# Rattus norvegicus Katna1, Katanin p60 ATPase-containing subunit A1

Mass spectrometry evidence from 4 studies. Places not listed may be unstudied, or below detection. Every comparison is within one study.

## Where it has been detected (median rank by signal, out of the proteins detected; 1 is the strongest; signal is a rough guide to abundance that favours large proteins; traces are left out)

INS-1 832/13 cells | no. 1600 of 3200 (1 study)
cultured neuronal cells | no. 3500 of 6300 (1 study)
heart primordium | no. 4200 of 7200 (1 study)
primitive heart tube | no. 4600 of 7100 (1 study)
INS-1E cells | no. 6600 of 10000 (1 study)

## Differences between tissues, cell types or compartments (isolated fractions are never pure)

cytoplasm vs total lysate [Rattus norvegicus INS-1E cells]: 2.1x higher (n=3)